J9NYY8 (Ig-like domain-containing protein), Canis lupus

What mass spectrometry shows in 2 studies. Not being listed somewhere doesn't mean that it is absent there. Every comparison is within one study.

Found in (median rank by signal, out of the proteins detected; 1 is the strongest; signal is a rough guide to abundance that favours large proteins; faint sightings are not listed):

- cerebrospinal fluid; #490 of 1000 (1 study)

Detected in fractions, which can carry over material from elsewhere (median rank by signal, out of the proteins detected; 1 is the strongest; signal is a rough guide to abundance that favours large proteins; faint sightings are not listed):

- blood serum, depleted of abundant proteins; #69 of 370 (1 study)
- cerebrospinal fluid, depleted of abundant proteins; #220 of 1100 (1 study)